Title: Homo sapiens SYTL2, Synaptotagmin-like protein 2 [Q9HCH5]

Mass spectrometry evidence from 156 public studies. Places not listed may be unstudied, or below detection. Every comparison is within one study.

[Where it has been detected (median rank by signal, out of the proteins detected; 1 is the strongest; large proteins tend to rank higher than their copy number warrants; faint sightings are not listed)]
- hCMEC/D3 cells — #180 of 3200 (1 study)
- MCF7 and T47D cells — #530 of 7400 (1 study)
- PSN1 cells — #1100 of 8900 (1 study)
- K029A cells — #930 of 6600 (1 study)
- adipose tissue mast cells — #890 of 3000 (1 study)
- skin mast cells — #910 of 2900 (1 study)
- SK-MEL-28 cells — #1900 of 11000 (1 study)
- skin-derived mast cells — #1200 of 4100 (1 study)
- heart left ventricle — #1500 of 5500 (1 study)
- ABC-1 cells — #1200 of 3300 (1 study)
- MCF-7 cells — #1500 of 5200 (26 studies, middle half 1100 to 1800)
- Hs 578T cells — #1600 of 5500 (1 study)
- 451Lu cells — #1400 of 4000 (1 study)
- monocytes — #1400 of 3900 (1 study)
- mammary epithelial and breast cancer cell lines — #1700 of 4300 (1 study)
- esophagus — #1800 of 4700 (2 studies, 1100 to 2500)
- SQ20B cells — #1500 of 3200 (1 study)
- HPAF-II cells — #1400 of 2700 (3 studies, 1100 to 3400)
- WaGa cells (Homo sapiens with Merkel cell polyomavirus) — #1800 of 4200 (1 study)
- thoracic aorta — #2300 of 6800 (1 study)
- JSQ-3 cells — #1600 of 3300 (1 study)
- colon goblet cells — #2500 of 6800 (1 study)
- HCCLM3 cells — #2300 of 5800 (1 study)
- PeTa cells — #1800 of 3700 (1 study)
- SCC61 cells — #1800 of 3300 (1 study)
- MDA-MB-231 cells — #2500 of 6300 (4 studies, 1000 to 3900)
- prefrontal cortex — #2900 of 8500 (1 study)
- MNT-1 cells — #2500 of 5800 (2 studies, 1800 to 3100)
- DLD-1 cells — #2500 of 5600 (4 studies, 850 to 5900)
- colon — #2500 of 5600 (2 studies, 1900 to 3100)
- lung — #3100 of 7800 (2 studies, 1600 to 4600)
- patient-derived tumoroids — #2900 of 6600 (1 study)
- prostate cancer cells — #3500 of 9600 (1 study)
- CD4+ T cells — #3200 of 7700 (2 studies, 1900 to 4600)
- KM12L4a cells — #2800 of 5600 (1 study)
- breast tumor — #2600 of 4900 (3 studies, 690 to 4500)
- HPAC cells — #3000 of 6100 (1 study)
- bronchial epithelial cells — #2400 of 3700 (1 study)
- mammary xenograft tumor (Homo sapiens with Mus musculus) — #3500 of 8300 (1 study)
- NCI-H2030 cells — #3100 of 6200 (1 study)
- 22Rv1 cells — #3400 of 7300 (1 study)
- colorectal tumor — #3600 of 8000 (2 studies, 2200 to 5100)
- colorectal adenoma — #3000 of 5200 (2 studies, 2600 to 3300)
- transplanted colon organoids — #3500 of 6700 (1 study)
- HFFF2 cells — #3500 of 6700 (1 study)
- T47D cells — #3600 of 6900 (1 study)
- BT-549 cells — #3600 of 7000 (1 study)
- T cells — #3200 of 5400 (1 study)
- pancreatic stroma — #3200 of 5300 (1 study)
- RCC4 cells — #3600 of 6300 (1 study)
- LS180 cells — #4800 of 11000 (1 study)
- Panc-1 cells — #3900 of 7200 (4 studies, 2400 to 5300)
- SUM159PT cells — #3400 of 5300 (1 study)
- pancreatic cancer cells — #4000 of 7000 (2 studies, 3600 to 4300)
- H441 cells — #4100 of 7600 (3 studies, 1600 to 4300)
- colon mucosa — #3300 of 4900 (1 study)
- iPSC-derived astrocytes (Homo sapiens with JC polyomavirus) — #4200 of 7600 (1 study)
- A-498 cells — #4200 of 7400 (1 study)
- BT-20 cells — #4400 of 8100 (1 study)
- COR-L24 cells — #4600 of 8500 (1 study)
- colon organoids — #4300 of 7400 (1 study)
- exocrine pancreas parenchyma — #3800 of 5900 (1 study)
- MelJuSo cells — #4100 of 6700 (1 study)
- EBC-1 cells — #4300 of 7100 (1 study)
- Huh7 cells — #5200 of 10000 (2 studies, 4000 to 6400)
- NCI-H1568 cells — #4400 of 7200 (1 study)
- A549 cells — #4500 of 7500 (4 studies, 1500 to 5200)
- A549 cells (Homo sapiens with Influenza A virus) — #4800 of 8600 (1 study)
- melanoma cells — #4600 of 7400 (1 study)
- CD8+ CAR-T cells — #4300 of 6400 (1 study)
- peripheral blood mononuclear cells — #4400 of 6600 (1 study)
- Ewing sarcoma cells — #4600 of 7300 (1 study)
- BT-474 cells — #4200 of 6100 (3 studies, 3300 to 6600)
- PC-3 cells — #4900 of 8300 (2 studies, 3600 to 6200)
- AsPC-1 cells — #4500 of 6700 (1 study)
- cancer-associated fibroblasts — #4400 of 6400 (1 study)
- cholangiocytes — #4700 of 7500 (1 study)
- SK-MEL-2 cells — #4600 of 6600 (1 study)
- HFFF-TERT fibroblasts (Homo sapiens with human cytomegalovirus) — #4800 of 7300 (1 study)
- organotypic epidermis — #4700 of 6700 (1 study)
- mesenchymal stem cells — #4700 of 6800 (1 study)
- fibroblasts (Homo sapiens with Murine respirovirus) — #5000 of 7300 (1 study)
- renal proximal tubular epithelial cells — #5100 of 7500 (1 study)
- fibroblasts — #5000 of 7300 (1 study)
- renal proximal tubular epithelial cells (Homo sapiens with BK polyomavirus) — #5100 of 7500 (1 study)
- SK-MEL-147 cells — #5300 of 8000 (1 study)
- SU.86.86 cells — #5400 of 7900 (1 study)
- kidney tubular epithelial cells — #5900 of 9200 (1 study)
- HCT116 cells — #6500 of 11000 (1 study)
- MDA-MB-468 cells — #6700 of 11000 (1 study)

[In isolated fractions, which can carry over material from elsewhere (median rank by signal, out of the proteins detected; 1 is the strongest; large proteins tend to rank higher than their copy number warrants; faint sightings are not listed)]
- PANC-1 cells, extracellular vesicles — #440 of 2500 (1 study)
- bronchial epithelial cells, mucus — #1100 of 4000 (1 study)
- A549 cells, late endosomes (Homo sapiens with Influenza A virus) — #2000 of 7200 (1 study)

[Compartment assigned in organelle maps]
- nucleus (UniProt gives cytoplasm and cell membrane) — NCI-H2009 cells, NCI-H727 cells

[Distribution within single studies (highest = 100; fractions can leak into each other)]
- biliary tract cancer cell lines 100, prostate cancer cell lines 54, soft tissue cancer cell lines 30, large intestine cancer cell lines 28, down to haematopoietic and lymphoid cancer cell lines 8
- prostate cancer cell lines 100, large intestine cancer cell lines 84, upper aerodigestive tract cancer cell lines 68, breast cancer cell lines 64, down to pleura cancer cell lines 17
- MCF7 cells 100, HCC70 cells 76, HCC1954 cells 74, LCC2 cells 49, down to SK-BR-3 cells 19
- MCF7 cells 100, HCC1419 cells 23, CAL-51 cells 18, MDA-MB-157 cells 16, down to T47D cells 12
- HT-29 cells 100, induced pluripotent stem cells 23, RKO cells 6
- P30-OHKUBO cells 100, TALL-104 cells 89, LC4-1 cells 66, NALM-16 cells 54, down to ALL-PO cells 10
- COR-L24 cells 100, SU.86.86 cells 40
- MCF7 cells 100, NCI-H2030 cells 34, SK-MEL-2 cells 19, SK-MEL-147 cells 16, down to NCI-H1975 cells 5
- MIA PaCa-2 cells 100, HPAC cells 32, AsPC-1 cells 12, PANC-1 cells 11

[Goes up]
- migrasomes purified from human 786-O renal carcinoma cells | ITM2B knockdown vs control | 2.2-fold (n=3)
- human AC16 cardiomyocyte cell line cells | shRPL3 with RPL3L expression vs parental RPL3-expressing cells, both with doxycycline for 8 days | 1.5-fold (n=3)
- differentiated epithelial cells of human colon organoids grown in vitro vs stem cells of human colon organoids grown in vitro | differentiated cells vs stem cells | 1.6-fold (n=3)
- goblet cells of human colon organoids grown in vitro vs stem cells of human colon organoids grown in vitro | goblet cells vs stem cells | 1.6-fold (n=3)
- cultured human cancer cells carrying mutant p53 R273H | p53 and p62 double knockdown vs control shRNA | 1.6-fold (n=2)
- cultured human cells | STM METTL3 inhibitor vs DMSO | 1.9-fold (n=4)
- embryoid bodies differentiated from human H9 embryonic stem cells vs human H9 embryonic stem cells | embryoid body differentiation vs undifferentiated stem cells | 1.9-fold (n=3)
- microdissected parenchymal regions of pancreas from pancreatic ductal adenocarcinoma patients | neoplastic parenchyma vs histologically healthy acinar parenchyma | 2.4-fold (n=9)
- patient-derived GNS166 glioma stem cells cultured as adherent neural stem cell cultures | 5 µM FRB44 vs untreated | 2.6-fold (n=4)
- patient-derived GNS166 glioma stem cells cultured as adherent neural stem cell cultures | 5 µM FRB56 vs untreated | 2.6-fold (n=4)
- human HCCLM3 hepatocellular carcinoma cells | TGFB1 (10 ng/mL, 48 h) vs untreated | 1.5-fold (n=3)
- NP-40-soluble fraction of human IMR90 lung fibroblasts | replicative senescent vs proliferative | 1.7-fold (n=4)
- NP-40-soluble fraction of human IMR90 lung fibroblasts | replicative senescent vs proliferative, both ATP-supplemented | 1.7-fold (n=4)
- proliferative early-passage human IMR90 lung fibroblasts | DMAG-17 (3 days) vs untreated | 1.9-fold (n=3)
- induced hepatocytes differentiated from human iPSCs in culture vs human induced pluripotent stem cells | induced hepatocytes vs iPSCs, both control | quantified only in iHep control (n=5)
- human JMSU1 bladder cancer cells | erdafitinib-resistant vs parental | 3.7-fold (n=3)
- human K029A melanoma cells | pitavastatin (24 h) vs DMSO, in BRAF-inhibitor resistant cells | 1.3-fold (n=3)
- human MCF-7 breast cancer cells | FGF4 (24 h) vs control | 1.7-fold (n=3)
- human MCF7 breast cancer cells | STARD7 shRNA knockdown vs control shRNA | 1.7-fold (n=3)
- human MCF7 breast cancer cells | long-term estrogen-deprived (LTED) vs parental, both serum-starved and unstimulated | 2.4-fold (n=3)
- human MCF7 breast cancer cells | long-term estrogen-deprived (LTED) cells in their own estrogen-free medium vs parental cells in normal medium | 1.9-fold (n=3)
- human MDA-MB-231 breast cancer cells | palbociclib (7 days) vs DMSO, in serum-containing medium | 1.6-fold (n=2)
- human MDA-MB-231 breast cancer cells | palbociclib (7 days) vs DMSO, serum-free medium for the last 24 h | 1.3-fold (n=3)
- human MDA-MB-231 triple-negative breast cancer cells | radioresistant vs parental (radiosensitive) | 8.4-fold (n=3)
- primary human myotubes differentiated in culture from skeletal muscle myoblasts in serum-free medium | IGF1 supplementation vs none, day 3 of differentiation | 1.7-fold (n=4)
- primary human myotubes differentiated in culture from skeletal muscle myoblasts in serum-free medium | day 10 vs day 1 of differentiation, without IGF1 | 1.9-fold (n=4)
- primary human myotubes differentiated in culture from skeletal muscle myoblasts in serum-free medium | day 10 vs day 1 of differentiation, with IGF1 | 2.2-fold (n=4)
- laser-microdissected cells from formalin-fixed prostate tissue of a patient with signet ring cell carcinoma | signet ring carcinoma cells vs non-cancerous epithelial cells | 3.2-fold (n=3)
- human ReNcell neural stem cells differentiated into neurons | day 3 vs day 0 of neuronal induction, 2D culture | 3.6-fold (n=2)
- human ReNcell neural stem cells differentiated into neurons | day 8 vs day 0 of neuronal induction, 2D culture | 3.3-fold (n=2)
- human ReNcell neural stem cells differentiated into neurons | day 18 vs day 0 of neuronal induction, 2D culture | 2.4-fold (n=2)
- human ReNcell neural stem cells differentiated into neurons | day 3 vs day 0 of neuronal induction, 3D culture | 2.2-fold (n=2); this study has 2 more such comparisons
- human SUM159 breast cancer cells | MZ1-resistant vs parental | 3.8-fold (n=4)
- human U251 glioblastoma cells under continuous temozolomide treatment | temozolomide for 10 days vs untreated | 1.6-fold (n=5)
- human UM-Chor1 chordoma cells expressing Cas9 | TBXT-inhibiting DARPin D4 vs control DARPin E3_5, both with non-targeting sgRNA | 1.7-fold (n=3)
- human UM-Chor1 chordoma cells expressing Cas9 | TBXT-inhibiting DARPin D4 vs control DARPin E3_5, both with IGFBP3 knockout | 1.5-fold (n=3)

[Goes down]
- human Calu-3 lung adenocarcinoma cells | ancestral SARS-CoV-2 (7 days) vs not infected | 1.3-fold (n=3)
- human Calu-3 lung adenocarcinoma cells | alpha variant SARS-CoV-2 (7 days) vs not infected | 1.4-fold (n=3)
- extracellular vesicles isolated from the interstitium of human colon tissue | colon tumour vs non-tumour mucosa | 2.5-fold (n=10)
- esophageal biopsies from humans | Barrett's esophagus vs normal esophagus | 2.9-fold (n=5)
- human HT-29 colorectal adenocarcinoma cells | 25 µM mitragynine (24 h) vs DMSO vehicle | quantified only in vehicle control (n=5)
- human HT-29 colorectal adenocarcinoma cells | 50 µM mitragynine (24 h) vs DMSO vehicle | quantified only in vehicle control (n=5)
- proliferative early-passage human IMR90 lung fibroblasts | hydrogen peroxide (2 h, lysed 24 h later) vs untreated | 2.2-fold (n=3)
- human induced pluripotent stem cells 201B7 vs human dermal fibroblasts HDF1388 in culture | iPSC 201B7 vs parental dermal fibroblasts | 3.9-fold (n=3)
- human K029A melanoma cells | chronic BRAF-inhibitor resistant vs parental, both DMSO-treated | 6.5-fold (n=3)
- human K029A melanoma cells | pitavastatin plus GGPP vs pitavastatin alone, in BRAF-inhibitor resistant cells | 1.4-fold (n=3)
- primary human kidney proximal tubular epithelial cells (hTECs) expanded in culture | TGF-β for 48 h (samples labelled tgfb_1ug) vs untreated | 1.3-fold (n=3)
- primary human kidney proximal tubular epithelial cells (hTECs) expanded in culture | TGF-β for 48 h (samples labelled tgfb_2ug) vs untreated | 1.4-fold (n=3)
- early-stage non-small cell lung cancer tumours | squamous cell carcinoma vs adenocarcinoma | 2-fold (n=32)
- early-stage non-small cell lung cancer tumours | large cell carcinoma vs adenocarcinoma | 1.6-fold (n=22)
- early-stage non-small cell lung cancer tumours | large cell neuroendocrine carcinoma vs adenocarcinoma | 2-fold (n=10)
- IL-2 expanded human MAIT cells isolated from blood and cultured | stimulation (anti-CD3/CD28, IL-12, IL-18, 18 h) vs IL-2 only | 1.6-fold (n=4)
- human PC3 cells | compound T (48 h) vs DMSO | 1.5-fold (n=3)
- human PSN1 pancreatic cancer cells | JNJ-64619178 plus indisulam (96 h) vs DMSO | 1.6-fold (n=8)
- human SH-SY5Y neuroblastoma cells | differentiation for 10 days vs undifferentiated, wild type | 1.6-fold (n=3)
- human SW1222 colorectal cancer cells | hypoxia vs normoxia, both at pH 6.4 | 1.7-fold (n=3)
- human SW1222 colorectal cancer cells | acidic pH 6.4 vs pH 7.4, both in hypoxia | 1.5-fold (n=3)
- tissue-engineered human veins | reconditioning with whole blood vs decellularized | 1.5-fold (n=15)
- human WaGa Merkel cell carcinoma cells | TA shRNA knockdown vs no knockdown, both with doxycycline for 9 days | quantified only in control (n=3)

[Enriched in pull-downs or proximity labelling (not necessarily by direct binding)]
- streptavidin pull-downs of biotinylated proteins from CD9-knockout human A549 lung epithelial cells | CD9-TurboID vs cytosolic TurboID, 30 min biotin | quantified only in CD9 uninfected 30 min (n=3)
- streptavidin pull-downs of biotinylated proteins from CD9-knockout human A549 lung epithelial cells | CD9-TurboID vs cytosolic TurboID, 60 min biotin | quantified only in CD9 uninfected 60 min (n=3)
- streptavidin pull-downs of biotinylated proteins from CD9-knockout human A549 lung epithelial cells | CD9-TurboID vs cytosolic TurboID, 240 min biotin | quantified only in CD9 uninfected 240 min (n=3)

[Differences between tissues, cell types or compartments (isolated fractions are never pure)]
- Homo sapiens A549 cells | late vs early endosomes, infected without amphotericin B | 1.5-fold higher (n=3)
- FACS-sorted T cell populations from peripheral blood of healthy adult volunteers | MAIT cells vs non-MAIT CD3+ T cells | quantified only in MAIT cells (n=3)
- FACS-sorted T cell populations from peripheral blood of healthy adult volunteers | MAIT cells vs non-MAIT CD8+ T cells | quantified only in MAIT cells (n=3)
- Homo sapiens | HT-29 cells vs iPSCs | 4.5-fold higher (n=3)
- Homo sapiens | MCF-7 vs HEK293 cells | 11-fold higher (n=3)

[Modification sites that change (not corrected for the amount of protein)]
- S154 phosphorylation (Q9HCH5): human SW837 colorectal cancer cells | MRTX1257 (24 h) vs DMSO | 1.7-fold lower (n=4)
- S278 phosphorylation (Q9HCH5): human skin-derived mast cells cultured from skin | SCF (8 min) vs untreated | 3.5-fold higher (n=3)
- S278 phosphorylation (Q9HCH5): human skin-derived mast cells cultured from skin | SCF (30 min) vs untreated | 3.3-fold higher (n=3)
- S278 phosphorylation (Q9HCH5): human skin-derived mast cells cultured from foreskin tissue | SCF (8 min) vs untreated | 3.5-fold higher (n=3)
- S278 phosphorylation (Q9HCH5): human skin-derived mast cells cultured from foreskin tissue | SCF (30 min) vs untreated | 3.3-fold higher (n=3)
- S301 phosphorylation (Q9HCH5): human BL-2 Burkitt lymphoma cells | 30 min anti-IgM stimulation vs unstimulated, both with DMSO solvent | 1.5-fold higher (n=2)
- S301 phosphorylation (Q9HCH5): human DLD-1 cells | 10% serum (10 min) vs untreated | 2.3-fold higher (n=4)
- S301 phosphorylation (Q9HCH5): human NCI-H358 lung cancer cells | MRTX1257 (24 h) vs DMSO | 1.5-fold lower (n=4)
- S301 phosphorylation (Q9HCH5): human MCF-7 breast cancer cells | FGF4 (1 h) vs untreated | 2.2-fold higher (n=3)
- S301 phosphorylation (Q9HCH5): human PANC-1 pancreatic carcinoma cells | vvDD-IL2 vaccinia virus infection vs mock | 1.6-fold higher (n=4)
- S301 phosphorylation (Q9HCH5): human skin-derived mast cells cultured from skin | SCF (8 min) vs untreated | 5.7-fold higher (n=3)
- S301 phosphorylation (Q9HCH5): human skin-derived mast cells cultured from skin | SCF (30 min) vs untreated | 16-fold higher (n=3)
- S301 phosphorylation (Q9HCH5): human skin-derived mast cells cultured from foreskin tissue | SCF (8 min) vs untreated | 7.2-fold higher (n=3)
- S301 phosphorylation (Q9HCH5): human skin-derived mast cells cultured from foreskin tissue | SCF (30 min) vs untreated | 16-fold higher (n=3)
- S301 phosphorylation (Q9HCH5): human SW-480 colorectal adenocarcinoma cells | LB-100 (4 µM, 12 h) vs untreated | 1.6-fold higher (n=4)
- S301 phosphorylation (Q9HCH5): human SW837 colorectal cancer cells | MRTX1257 (72 h) vs DMSO | 1.4-fold lower (n=4)
- S316 phosphorylation (Q9HCH5): human BT-474 cells | 10% serum (10 min) vs untreated | 2.2-fold lower (n=4)
- S316 phosphorylation (Q9HCH5): human DLD-1 cells | 10% serum (10 min) vs untreated | 1.6-fold higher (n=4)
- S316 phosphorylation (Q9HCH5): human HaCaT cells | 10% serum (10 min) vs untreated | 2.8-fold higher (n=4)
- S316 phosphorylation (Q9HCH5): human MIA PaCa-2 pancreatic cancer cells | MRTX1257 (24 h) vs DMSO | 1.7-fold higher (n=4)
- S316 phosphorylation (Q9HCH5): human skin-derived mast cells cultured from skin | SCF (8 min) vs untreated | 1.7-fold lower (n=3)
- S316 phosphorylation (Q9HCH5): human skin-derived mast cells cultured from skin | SCF (30 min) vs untreated | 2.4-fold lower (n=3)
- S316 phosphorylation (Q9HCH5): human skin-derived mast cells cultured from foreskin tissue | SCF (8 min) vs untreated | 1.7-fold lower (n=3)
- S316 phosphorylation (Q9HCH5): human skin-derived mast cells cultured from foreskin tissue | SCF (30 min) vs untreated | 2.4-fold lower (n=3)
- S322 phosphorylation (Q9HCH5): human DLD-1 cells | 10% serum (10 min) vs untreated | 2.2-fold higher (n=4)
- S322 phosphorylation (Q9HCH5): human skin-derived mast cells cultured from skin | SCF (30 min) vs untreated | quantified only in SCF 30 min (n=3)
- S322 phosphorylation (Q9HCH5): human skin-derived mast cells cultured from foreskin tissue | SCF (30 min) vs untreated | quantified only in SCF 30 min (n=3)
- S325 phosphorylation (Q9HCH5): human PANC-1 pancreatic carcinoma cells | vvDD-IL2 vaccinia virus infection vs mock | 1.5-fold higher (n=4)
- S344 phosphorylation (Q9HCH5): human BT-474 cells | 10% serum (10 min) vs untreated | 1.6-fold higher (n=4)
- S344 phosphorylation (Q9HCH5): human DLD-1 cells | 10% serum (10 min) vs untreated | 1.5-fold higher (n=4)
- S344 phosphorylation (Q9HCH5): human ML-1 cells | 10% serum (10 min) vs untreated | 3.2-fold higher (n=4)
- S344 phosphorylation (Q9HCH5): human OE19 oesophageal adenocarcinoma cells | lapatinib (24 h) vs DMSO | 1.7-fold higher (n=3)
- S344 phosphorylation (Q9HCH5): human skin-derived mast cells cultured from skin | SCF (8 min) vs untreated | 3.9-fold higher (n=3)
- S344 phosphorylation (Q9HCH5): human skin-derived mast cells cultured from skin | SCF (30 min) vs untreated | 13-fold higher (n=3)
- S344 phosphorylation (Q9HCH5): human skin-derived mast cells cultured from foreskin tissue | SCF (8 min) vs untreated | 12-fold higher (n=3)
- S344 phosphorylation (Q9HCH5): human skin-derived mast cells cultured from foreskin tissue | SCF (30 min) vs untreated | 13-fold higher (n=3)
- S437 phosphorylation (Q9HCH5): human skin-derived mast cells cultured from skin | SCF (8 min) vs untreated | quantified only in SCF 8 min (n=3)
- S437 phosphorylation (Q9HCH5): human skin-derived mast cells cultured from skin | SCF (30 min) vs untreated | quantified only in SCF 30 min (n=3)
- S437 phosphorylation (Q9HCH5): human skin-derived mast cells cultured from foreskin tissue | SCF (8 min) vs untreated | quantified only in SCF 8 min (n=3)
- S437 phosphorylation (Q9HCH5): human skin-derived mast cells cultured from foreskin tissue | SCF (30 min) vs untreated | quantified only in SCF 30 min (n=3)
- S455 phosphorylation (Q9HCH5): human HaCaT cells | 10% serum (10 min) vs untreated | 3.2-fold lower (n=4)
- S460 phosphorylation (Q9HCH5): human DLD-1 cells | 10% serum (10 min) vs untreated | 2-fold higher (n=4)
- S488 phosphorylation (Q9HCH5): human MIA PaCa-2 cells | 10% serum (10 min) vs untreated | 5.6-fold higher (n=4)
- S511 phosphorylation (Q9HCH5): human 59M ovarian cancer cells | CT45 siRNA vs control siRNA, carboplatin | quantified only in siCT45 carboplatin (n=4)
- S511 phosphorylation (Q9HCH5): human BL-2 Burkitt lymphoma cells | 30 min anti-IgM stimulation vs unstimulated, both with DMSO solvent | 1.7-fold lower (n=2)
- S511 phosphorylation (Q9HCH5): human cardiac myocytes (HCM) in culture | 10% serum (10 min) vs untreated | 4.8-fold lower (n=4)
- S511 phosphorylation (Q9HCH5): human DLD-1 cells | 10% serum (10 min) vs untreated | 1.6-fold lower (n=4)
- S511 phosphorylation (Q9HCH5): human MCF7 breast cancer cells | long-term estrogen-deprived (LTED) vs parental, both serum-starved and unstimulated | 2.9-fold higher (n=3)
- S511 phosphorylation (Q9HCH5): human MCF7 breast cancer cells | long-term estrogen-deprived (LTED) cells in their own estrogen-free medium vs parental cells in normal medium | 5.1-fold higher (n=3)
- S511 phosphorylation (Q9HCH5): human MIA PaCa-2 cells | 10% serum (10 min) vs untreated | 1.8-fold lower (n=4)
- S511 phosphorylation (Q9HCH5): human PANC-1 pancreatic carcinoma cells | vvDD-IL2 vaccinia virus infection vs mock | 2.1-fold lower (n=4)
- S511 phosphorylation (Q9HCH5): human skin-derived mast cells cultured from skin | SCF (30 min) vs untreated | 2.7-fold lower (n=3)
- S511 phosphorylation (Q9HCH5): human skin-derived mast cells cultured from foreskin tissue | SCF (30 min) vs untreated | 2.7-fold lower (n=3)
- S511 phosphorylation (Q9HCH5): human SW837 colorectal cancer cells | MRTX1257 (24 h) vs DMSO | 1.7-fold lower (n=4)
- S511 phosphorylation (Q9HCH5): human SW837 colorectal cancer cells | MRTX1257 (72 h) vs DMSO | 3.5-fold lower (n=4)
- S535 phosphorylation (Q9HCH5): human MCF7 breast cancer cells | long-term estrogen-deprived (LTED) cells in their own estrogen-free medium vs parental cells in normal medium | 3-fold higher (n=3)
- S535 phosphorylation (Q9HCH5): human SW837 colorectal cancer cells | MRTX1257 (72 h) vs DMSO | 1.7-fold lower (n=4)
- S562 phosphorylation (Q9HCH5): human MCF7 breast cancer cells | long-term estrogen-deprived (LTED) vs parental, both serum-starved and unstimulated | 4.5-fold higher (n=3)
- S562 phosphorylation (Q9HCH5): human MCF7 breast cancer cells | long-term estrogen-deprived (LTED) cells in their own estrogen-free medium vs parental cells in normal medium | 7.1-fold higher (n=3)
- S562 phosphorylation (Q9HCH5): human PANC-1 pancreatic carcinoma cells | vvDD-IL2 vaccinia virus infection vs mock | 1.3-fold lower (n=4)
- S571 phosphorylation (Q9HCH5): human MCF7 breast cancer cells | long-term estrogen-deprived (LTED) vs parental, both serum-starved and unstimulated | 3.6-fold higher (n=3)